Title: MMP14 (Matrix metalloproteinase-14), Sus scrofa

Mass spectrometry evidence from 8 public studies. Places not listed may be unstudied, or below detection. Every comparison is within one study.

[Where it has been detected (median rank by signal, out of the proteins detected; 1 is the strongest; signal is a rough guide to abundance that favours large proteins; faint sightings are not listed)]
- anterior pituitary cells — #820 of 6400 (1 study)
- endometrium — #1600 of 5100 (1 study)
- breast — #1400 of 2200 (1 study)
- muscle satellite cells — #1600 of 2700 (1 study)
- granulosa cells — #2400 of 4300 (1 study)
- lung — #3300 of 6100 (1 study)
- pancreatic ductal organoids — #4100 of 8300 (1 study)
- pancreas — #3700 of 6000 (1 study)